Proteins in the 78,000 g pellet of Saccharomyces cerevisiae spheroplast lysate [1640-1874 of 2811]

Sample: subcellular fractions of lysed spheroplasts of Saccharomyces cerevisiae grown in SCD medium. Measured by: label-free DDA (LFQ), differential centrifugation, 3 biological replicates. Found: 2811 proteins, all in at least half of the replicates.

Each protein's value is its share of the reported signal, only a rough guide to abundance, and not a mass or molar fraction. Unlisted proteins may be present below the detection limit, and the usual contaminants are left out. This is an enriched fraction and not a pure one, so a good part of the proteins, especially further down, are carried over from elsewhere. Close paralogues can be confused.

UTR2 (Congo red hypersensitive protein 2): 16 ppm, usual location: secreted and cell wall; TAF8 (Transcription initiation factor TFIID subunit 8): 16 ppm, usual location: nucleus; HSF1 (Heat shock transcription factor): 16 ppm, usual location: nucleus; PRP42 (U1 small nuclear ribonucleoprotein component PRP42): 16 ppm, usual location: nucleus; HTL1 (High temperature lethal protein 1): 16 ppm, usual location: nucleus; GFA1 (Glutamine--fructose-6-phosphate aminotransferase [isomerizing]): 16 ppm; SEM1 (26S proteasome complex subunit SEM1): 16 ppm; PRP5 (Pre-mRNA-processing ATP-dependent RNA helicase PRP5): 16 ppm, usual location: nucleus; IZH1 (ADIPOR-like receptor IZH1): 16 ppm, detected in 2 of 3, usual location: endoplasmic reticulum; ETR1 (Enoyl-[acyl-carrier-protein] reductase, mitochondrial): 16 ppm, usual location: mitochondrion; FUN26 (Nucleoside transporter FUN26): 16 ppm, usual location: membrane; VMA8 (V-type proton ATPase subunit D): 16 ppm, usual location: vacuole; FMP52 (Protein FMP52, mitochondrial): 16 ppm, usual location: mitochondrion.
SRO7 (Lethal(2) giant larvae protein homolog SRO7): 16 ppm, usual location: cytoplasm and cell membrane; CDC21 (Thymidylate synthase): 16 ppm, usual location: nucleus; SKI7 (Superkiller protein 7): 16 ppm, usual location: cytoplasm; PKH1 (Serine/threonine-protein kinase PKH1): 16 ppm; URA3 (Orotidine 5'-phosphate decarboxylase): 16 ppm; VPS8 (Vacuolar protein sorting-associated protein 8): 16 ppm, usual location: Golgi; VPS68 (Vacuolar protein sorting-associated protein 68): 16 ppm, usual location: vacuole and mitochondrion; RRD2 (Serine/threonine-protein phosphatase 2A activator 2): 16 ppm, usual location: cytoplasm; MEC1 (Serine/threonine-protein kinase MEC1): 16 ppm, usual location: nucleus; COG3 (Conserved oligomeric Golgi complex subunit 3): 16 ppm, usual location: Golgi; SDS23 (Protein SDS23): 16 ppm, usual location: cytoplasm and nucleus; SGF29 (SAGA complex subunit SGF29): 16 ppm, usual location: nucleus; RSC30 (Chromatin structure-remodeling complex protein RSC30): 16 ppm, usual location: nucleus.
RHO5 (GTP-binding protein RHO5): 16 ppm, usual location: membrane and mitochondrion; SPT23 (Protein SPT23): 16 ppm, detected in 2 of 3; RAD50 (DNA repair protein RAD50): 16 ppm, usual location: nucleus and chromosome; DIB1 (Spliceosomal protein DIB1): 16 ppm, usual location: nucleus; CHC1 (Clathrin heavy chain): 16 ppm, usual location: cytoplasmic vesicle membrane and membrane; KEL1 (Kelch repeat-containing protein 1): 16 ppm; PEP5 (E3 ubiquitin-protein ligase PEP5): 16 ppm, usual location: vacuole; ERP6 (Protein ERP6): 16 ppm, usual location: endoplasmic reticulum; MYO3 (Myosin-3): 16 ppm, usual location: cytoplasm and cytoskeleton; MSB1 (Morphogenesis-related protein MSB1): 16 ppm; TGS1 (Trimethylguanosine synthase): 15 ppm, usual location: nucleus and nucleolus; INP52 (Polyphosphatidylinositol phosphatase INP52): 15 ppm, usual location: cytoplasm and cytoskeleton; MCM5 (Minichromosome maintenance protein 5): 15 ppm, usual location: nucleus.
EAF7 (Chromatin modification-related protein EAF7): 15 ppm, usual location: nucleus; DPB3 (DNA polymerase epsilon subunit C): 15 ppm, usual location: nucleus; PTP1 (Tyrosine-protein phosphatase 1): 15 ppm, usual location: cytoplasm; PHO4 (Phosphate system positive regulatory protein PHO4): 15 ppm, usual location: cytoplasm and nucleus; VBA4 (Vacuolar basic amino acid transporter 4): 15 ppm, usual location: vacuole; GYP6 (GTPase-activating protein GYP6): 15 ppm, usual location: cytoplasm; CMR1 (DNA damage-binding protein CMR1): 15 ppm, usual location: cytoplasm and nucleus; TAN1 (tRNA acetyltransferase TAN1): 15 ppm, usual location: cytoplasm and nucleus; SPT7 (SAGA complex subunit SPT7): 15 ppm, usual location: nucleus; DOT1 (Histone-lysine N-methyltransferase, H3 lysine-79 specific): 15 ppm, usual location: nucleus; YLR287C (Uncharacterized protein YLR287C): 15 ppm, usual location: cytoplasm; NUF2 (Kinetochore protein NUF2): 15 ppm, usual location: nucleus and chromosome; YAF9 (Protein AF-9 homolog): 15 ppm, usual location: cytoplasm and nucleus.
BEM1 (Bud emergence protein 1): 15 ppm, usual location: cytoplasm and cytoskeleton; PHO85 (Cyclin-dependent protein kinase PHO85): 15 ppm, usual location: cytoplasm and nucleus; MAK31 (N-alpha-acetyltransferase 38, NatC auxiliary subunit): 15 ppm; SEC15 (Exocyst complex component SEC15): 15 ppm, usual location: cytoplasm and cell membrane; TY1B-DR3 (Transposon Ty1-DR3 Gag-Pol polyprotein): 15 ppm, usual location: cytoplasm and nucleus; IGO1 (mRNA stability protein IGO1): 15 ppm; UFO1 (Ubiquitin ligase complex F-box protein UFO1): 15 ppm; YLL032C (KH domain-containing protein YLL032C): 15 ppm, usual location: cytoplasm; YKL075C (Uncharacterized protein YKL075C): 15 ppm; HNT1 (Adenosine 5'-monophosphoramidase HNT1): 15 ppm; VPS33 (Vacuolar protein sorting-associated protein 33): 15 ppm, usual location: vacuole; CDC13 (Cell division control protein 13): 15 ppm, usual location: chromosome and telomere; SFT1 (Protein transport protein SFT1): 15 ppm, usual location: Golgi.
CET1 (mRNA-capping enzyme subunit beta): 15 ppm, usual location: nucleus; RGC1 (Regulator of the glycerol channel 1): 15 ppm, usual location: cytoplasm; TBF1 (Protein TBF1): 15 ppm, usual location: nucleus and chromosome; SSU72 (RNA polymerase II subunit A C-terminal domain phosphatase SSU72): 15 ppm, usual location: nucleus; ADE57 (Bifunctional purine biosynthetic protein ADE5,7): 15 ppm, usual location: cytoplasm; SCY1 (Protein kinase-like protein SCY1): 15 ppm; BOI2 (BEM1-interacting protein 2): 15 ppm, usual location: bud and bud neck; PGD1 (Mediator of RNA polymerase II transcription subunit 3): 15 ppm, usual location: nucleus; VAC14 (Vacuole morphology and inheritance protein 14): 15 ppm, usual location: vacuole; MET8 (Siroheme biosynthesis protein MET8): 15 ppm; HSL1 (Probable serine/threonine-protein kinase HSL1): 15 ppm, usual location: bud neck; BMT2 (25S rRNA (adenine(2142)-N(1))-methyltransferase): 15 ppm, usual location: nucleus and nucleolus; DEP1 (Transcriptional regulatory protein DEP1): 15 ppm, usual location: cytoplasm and nucleus.
EAF5 (Chromatin modification-related protein EAF5): 15 ppm, usual location: nucleus; PRO1 (Glutamate 5-kinase): 15 ppm, usual location: cytoplasm; IMP2' (Sugar utilization regulatory protein IMP2): 15 ppm; MOB2 (CBK1 kinase activator protein MOB2): 14 ppm, usual location: nucleus and cytoplasm; GLN4 (Glutamine--tRNA ligase): 14 ppm; TSR2 (Pre-rRNA-processing protein TSR2): 14 ppm, usual location: cytoplasm and nucleus; PMI40 (Mannose-6-phosphate isomerase): 14 ppm, usual location: cytoplasm; CAC2 (Chromatin assembly factor 1 subunit B): 14 ppm, usual location: nucleus; AFT1 (Iron-regulated transcriptional activator AFT1): 14 ppm, usual location: nucleus; FYV10 (GID complex subunit 9): 14 ppm, usual location: cytoplasm and nucleus; GTT1 (Glutathione S-transferase 1): 14 ppm, usual location: endoplasmic reticulum; ARG3 (Ornithine carbamoyltransferase): 14 ppm, usual location: cytoplasm; SNU66 (66 kDa U4/U6.U5 small nuclear ribonucleoprotein component): 14 ppm, usual location: nucleus.
TRP2 (Anthranilate synthase component 1): 14 ppm; PSP1 (Protein PSP1): 14 ppm, usual location: cytoplasm and mitochondrion; CLP1 (mRNA cleavage and polyadenylation factor CLP1): 14 ppm, usual location: nucleus; COG7 (Conserved oligomeric Golgi complex subunit 7): 14 ppm, usual location: Golgi; CNS1 (Hsp70/Hsp90 co-chaperone CNS1): 14 ppm, usual location: cytoplasm; RTT101 (Cullin-8): 14 ppm, usual location: cytoplasm and nucleus; THP3 (Protein THP3): 14 ppm, usual location: nucleus; SSN2 (Mediator of RNA polymerase II transcription subunit 13): 14 ppm, usual location: nucleus; ZTA1 (Probable quinone oxidoreductase): 14 ppm; RPE1 (Ribulose-phosphate 3-epimerase): 14 ppm, usual location: cytoplasm; CWC22 (Pre-mRNA-splicing factor CWC22): 14 ppm, usual location: cytoplasm and nucleus; YHC1 (U1 small nuclear ribonucleoprotein C): 14 ppm, detected in 2 of 3, usual location: nucleus; SEC11 (Signal peptidase complex catalytic subunit SEC11): 14 ppm, detected in 2 of 3, usual location: endoplasmic reticulum.
SQS1 (Protein SQS1): 14 ppm, usual location: cytoplasm and nucleus; UTH1 (Probable secreted beta-glucosidase UTH1): 14 ppm, usual location: mitochondrion and secreted; CEF1 (Pre-mRNA-splicing factor CEF1): 14 ppm, usual location: cytoplasm and nucleus; MED7 (Mediator of RNA polymerase II transcription subunit 7): 14 ppm, usual location: nucleus; LYS14 (Lysine biosynthesis regulatory protein LYS14): 14 ppm, usual location: nucleus; TRP3 (Multifunctional tryptophan biosynthesis protein): 14 ppm; SNF5 (SWI/SNF chromatin-remodeling complex subunit SNF5): 14 ppm, usual location: nucleus; DMA2 (E3 ubiquitin-protein ligase DMA2): 14 ppm, usual location: cytoplasm; PBI2 (Protease B inhibitor 2): 14 ppm, usual location: cytoplasm; DPH5 (Diphthine methyl ester synthase): 14 ppm, usual location: cytoplasm; SUC2 (Invertase 2): 14 ppm, detected in 2 of 3, usual location: cytoplasm and secreted; YJU2 (Splicing factor YJU2): 14 ppm, usual location: nucleus; SPT8 (SAGA complex subunit SPT8): 14 ppm, usual location: nucleus.
SVP26 (Protein SVP26): 14 ppm, usual location: Golgi; MUP1 (High-affinity methionine permease): 14 ppm, usual location: membrane; SAP30 (Transcriptional regulatory protein SAP30): 14 ppm, usual location: nucleus; DNM1 (Dynamin-related protein DNM1): 14 ppm, usual location: mitochondrion; NBA1 (Protein NBA1): 14 ppm, usual location: bud neck and cytoplasm; SMX3 (Small nuclear ribonucleoprotein F): 14 ppm, usual location: nucleus and cytoplasm; MSH3 (DNA mismatch repair protein MSH3): 14 ppm, usual location: nucleus; NDC80 (Kinetochore protein NDC80): 14 ppm, usual location: nucleus and chromosome; GIS1 (Transcriptional activator/repressor GIS1): 14 ppm, usual location: nucleus; ZPR1 (Zinc finger chaperone ZPR1): 14 ppm, usual location: cytoplasm and nucleus; HIR1 (Protein HIR1): 14 ppm, usual location: nucleus and chromosome; POP4 (RNases MRP/P 32.9 kDa subunit): 14 ppm, usual location: nucleus; FKH1 (Fork head protein homolog 1): 14 ppm, usual location: nucleus and cytoplasm.
RSM28 (Small ribosomal subunit protein mS46): 14 ppm, usual location: mitochondrion; POL32 (DNA polymerase delta subunit 3): 14 ppm, usual location: nucleus; RAV1 (Regulator of V-ATPase in vacuolar membrane protein 1): 14 ppm, usual location: endomembrane system; SWI1 (SWI/SNF chromatin-remodeling complex subunit SWI1): 14 ppm, usual location: nucleus; YHR112C (Uncharacterized trans-sulfuration enzyme YHR112C): 13 ppm; NAM8 (Protein NAM8): 13 ppm; SPT3 (SAGA complex subunit SPT3): 13 ppm, usual location: nucleus and cytoplasm; YBR220C (Uncharacterized membrane protein YBR220C): 13 ppm, usual location: membrane; BUD13 (Pre-mRNA-splicing factor CWC26): 13 ppm, usual location: cytoplasm and nucleus; MMS2 (Ubiquitin-conjugating enzyme variant MMS2): 13 ppm; SIF2 (SIR4-interacting protein SIF2): 13 ppm, usual location: nucleus; HRT3 (F-box protein HRT3): 13 ppm; RTT106 (Histone chaperone RTT106): 13 ppm, usual location: nucleus and chromosome.
MIP1 (DNA polymerase gamma): 13 ppm, detected in 2 of 3, usual location: mitochondrion; STE50 (Protein STE50): 13 ppm; STE4 (Guanine nucleotide-binding protein subunit beta): 13 ppm; PDR1 (Transcription factor PDR1): 13 ppm, usual location: nucleus; YNR065C (Uncharacterized membrane glycoprotein YNR065C): 13 ppm, usual location: membrane; HMG2 (3-hydroxy-3-methylglutaryl-coenzyme A reductase 2): 13 ppm, usual location: endoplasmic reticulum and nucleus; SPO7 (Sporulation-specific protein SPO7): 13 ppm, detected in 2 of 3, usual location: endoplasmic reticulum and nucleus; VHS2 (Protein VHS2): 13 ppm, usual location: cytoplasm; HIR2 (Protein HIR2): 13 ppm, usual location: nucleus and chromosome; BCD1 (Box C/D snoRNA protein 1): 13 ppm, usual location: nucleus; GCS1 (ADP-ribosylation factor GTPase-activating protein GCS1): 13 ppm, usual location: cytoplasm and mitochondrion; RPB9 (DNA-directed RNA polymerase II subunit RPB9): 13 ppm, usual location: nucleus and nucleolus; AVT7 (Vacuolar amino acid transporter 7): 13 ppm, usual location: vacuole.
RNH201 (Ribonuclease H2 subunit A): 13 ppm, usual location: cytoplasm and nucleus; SEC6 (Exocyst complex component SEC6): 13 ppm, usual location: cytoplasm; ISW2 (ISWI chromatin-remodeling complex ATPase ISW2): 13 ppm, usual location: nucleus; TEX1 (Protein TEX1): 13 ppm, usual location: nucleus; MAF1 (Repressor of RNA polymerase III transcription MAF1): 13 ppm, usual location: cytoplasm and nucleus; YBR056W (Uncharacterized glycosyl hydrolase YBR056W): 13 ppm, detected in 2 of 3, usual location: mitochondrion; VTH2/VTH1 (VPS10 homolog 2): 13 ppm, usual location: Golgi; YDR222W (SVF1-like protein YDR222W): 13 ppm, usual location: cytoplasm; IBD2 (Protein IBD2): 13 ppm, usual location: cytoplasm and cytoskeleton; YGR250C (Uncharacterized RNA-binding protein YGR250C): 13 ppm; URE2 (Transcriptional regulator URE2): 13 ppm, usual location: cytoplasm; STE13 (Dipeptidyl aminopeptidase A): 13 ppm, usual location: vacuole; SNU71 (U1 small nuclear ribonucleoprotein component SNU71): 13 ppm, usual location: cytoplasm and nucleus.
KSS1 (Mitogen-activated protein kinase KSS1): 13 ppm, usual location: nucleus and cytoplasm; BCH1 (Protein BCH1): 13 ppm, usual location: Golgi; MED11 (Mediator of RNA polymerase II transcription subunit 11): 13 ppm, usual location: nucleus; JLP2 (Protein JLP2): 13 ppm, usual location: cytoplasm; COG8 (Conserved oligomeric Golgi complex subunit 8): 13 ppm, usual location: Golgi; URA1 (Dihydroorotate dehydrogenase (fumarate)): 13 ppm, usual location: cytoplasm; TTI1 (TEL2-interacting protein 1): 13 ppm, detected in 2 of 3, usual location: cytoplasm and nucleus; PRP3 (U4/U6 small nuclear ribonucleoprotein PRP3): 13 ppm, detected in 2 of 3, usual location: nucleus; RAD5 (DNA repair protein RAD5): 13 ppm, usual location: cytoplasm and nucleus; ARG4 (Argininosuccinate lyase): 13 ppm; SYF2 (Pre-mRNA-splicing factor SYF2): 13 ppm, usual location: nucleus; CAF130 (Protein CAF130): 13 ppm, usual location: cytoplasm and nucleus; ZDS1 (Protein ZDS1): 13 ppm, usual location: cytoplasm.
TRM3 (tRNA (guanosine(18)-2'-O)-methyltransferase): 13 ppm, usual location: cytoplasm; SSE2 (Heat shock protein homolog SSE2): 13 ppm; KCS1 (Inositol hexakisphosphate kinase 1): 13 ppm, usual location: cytoplasm; BCH2 (Protein BCH2): 13 ppm, usual location: Golgi; CPT1 (Cholinephosphotransferase 1): 13 ppm, usual location: microsome membrane and endoplasmic reticulum; TAF3 (Transcription initiation factor TFIID subunit 3): 12 ppm, usual location: nucleus; CDC16 (Anaphase-promoting complex subunit CDC16): 12 ppm, usual location: nucleus; UBP8 (Ubiquitin carboxyl-terminal hydrolase 8): 12 ppm, usual location: nucleus; MSW1 (Tryptophan--tRNA ligase, mitochondrial): 12 ppm, detected in 2 of 3, usual location: mitochondrion; SNT1 (Probable DNA-binding protein SNT1): 12 ppm, usual location: nucleus; YBR238C (RNA-binding protein RMD9-like, mitochondrial): 12 ppm, usual location: mitochondrion; BOP3 (Protein BOP3): 12 ppm, usual location: cytoplasm and nucleus; SIA1 (Protein SIA1): 12 ppm.
FET5 (Iron transport multicopper oxidase FET5): 12 ppm, usual location: cell membrane; HMF1 (Protein HMF1): 12 ppm, usual location: cytoplasm and nucleus; CEP3 (Centromere DNA-binding protein complex CBF3 subunit B): 12 ppm, usual location: nucleus and chromosome; ACB1 (Acyl-CoA-binding protein): 12 ppm; INO2 (Protein INO2): 12 ppm, usual location: nucleus; SLM5 (Asparagine--tRNA ligase, mitochondrial): 12 ppm, detected in 2 of 3, usual location: mitochondrion; PTP3 (Tyrosine-protein phosphatase 3): 12 ppm, usual location: cytoplasm; CWC24 (Pre-mRNA-splicing factor CWC24): 12 ppm, usual location: nucleus; PSK1 (Serine/threonine-protein kinase PSK1): 12 ppm, usual location: cytoplasm; YKL091C (CRAL-TRIO domain-containing protein YKL091C): 12 ppm; SMC4 (Structural maintenance of chromosomes protein 4): 12 ppm, usual location: nucleus and cytoplasm; LMO1 (ELMO family protein LMO1): 12 ppm, usual location: cytoplasm and mitochondrion; BNR1 (BNI1-related protein 1): 12 ppm.
ATX2 (Metal homeostasis factor ATX2): 12 ppm, usual location: Golgi; ABZ1 (Aminodeoxychorismate synthase): 12 ppm, usual location: cytoplasm; EXO70 (Exocyst complex component EXO70): 12 ppm, usual location: cytoplasmic vesicle and secretory vesicle; SPT2 (Protein SPT2): 12 ppm, usual location: nucleus; IST1 (Vacuolar protein sorting-associated protein IST1): 12 ppm, usual location: cytoplasm and endosome; ROD1 (Protein ROD1): 12 ppm, usual location: membrane; SCP1 (Transgelin): 12 ppm, usual location: cytoplasm and cytoskeleton; CDC7 (Cell division control protein 7): 12 ppm; HSP82 (ATP-dependent molecular chaperone HSP82): 12 ppm, usual location: cytoplasm; BER1 (SRR1-like protein BER1): 12 ppm, usual location: cytoplasm and cytoskeleton; CWC25 (Pre-mRNA-splicing factor CWC25): 12 ppm, usual location: nucleus; ACK1 (Activator of C kinase protein 1): 12 ppm; VPS74 (Vacuolar protein sorting-associated protein 74): 12 ppm, usual location: Golgi.
DMA1 (E3 ubiquitin-protein ligase DMA1): 12 ppm, usual location: cytoplasm; MED6 (Mediator of RNA polymerase II transcription subunit 6): 12 ppm, usual location: nucleus; CPR5 (Peptidyl-prolyl cis-trans isomerase D): 12 ppm, usual location: endoplasmic reticulum; CWH41 (Mannosyl-oligosaccharide glucosidase): 12 ppm, usual location: endoplasmic reticulum; NAF1 (H/ACA ribonucleoprotein complex non-core subunit NAF1): 12 ppm, usual location: nucleus; SKO1 (CRE-binding bZIP protein SKO1): 12 ppm, usual location: nucleus; IML2 (Inclusion body clearance protein IML2): 12 ppm, usual location: cytoplasm and nucleus; POL30 (Proliferating cell nuclear antigen): 12 ppm, usual location: nucleus; PEF1 (Peflin): 12 ppm, usual location: cytoplasm and nucleus; SOL1 (6-phosphogluconolactonase-like protein 1): 12 ppm, usual location: cytoplasm and nucleus; RSM24 (Small ribosomal subunit protein mS35): 12 ppm, usual location: mitochondrion; VID27 (Vacuolar import and degradation protein 27): 12 ppm, usual location: cytoplasm; FYV6 (Protein FYV6): 12 ppm, usual location: nucleus and chromosome.
UFD2 (E4 ubiquitin-protein ligase UFD2): 12 ppm, usual location: cytoplasm and nucleus.